# Cytosol aminopeptidase (lap3), Danio rerio

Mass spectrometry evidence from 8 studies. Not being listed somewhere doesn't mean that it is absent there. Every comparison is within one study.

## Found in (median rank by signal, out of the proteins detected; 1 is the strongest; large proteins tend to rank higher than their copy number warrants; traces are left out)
ventricle [#480 of 5000 (1 study)]
atrium [#670 of 5300 (1 study)]
sperm [#990 of 4700 (1 study)]
embryo [#1000 of 3800 (1 study)]
heart [#680 of 1200 (1 study)]
liver [#1600 of 5200 (1 study)]
PAC2 cells [#1900 of 6400 (1 study)]
larval trunk [#2000 of 5700 (1 study)]

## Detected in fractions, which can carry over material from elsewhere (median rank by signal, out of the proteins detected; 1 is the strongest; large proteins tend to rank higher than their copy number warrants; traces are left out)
skeletal muscle, mitochondria [#280 of 1100 (1 study)]